## Schizosaccharomyces pombe erv25, Endoplasmic reticulum vesicle protein 25

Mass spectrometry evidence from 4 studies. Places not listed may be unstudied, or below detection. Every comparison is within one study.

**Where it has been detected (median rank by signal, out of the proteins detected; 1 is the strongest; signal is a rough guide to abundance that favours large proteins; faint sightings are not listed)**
- cultured cells; no. 1100 of 2400 (3 studies, 920 to 1400)

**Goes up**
- fission yeast p41-nmt1:slp1 cells grown in EMM; thiamine (5 h, slp1 repression) vs 0 h: 1.6x (n=4)
- fission yeast p41-nmt1:slp1 cells grown in EMM; thiamine (6 h, slp1 repression) vs 0 h: 1.7x (n=4)
- culture medium of Schizosaccharomyces pombe cells grown in defined synthetic medium for 12 h; phosphate starvation for 12 h vs phosphate-replete medium: 3.2x (n=3)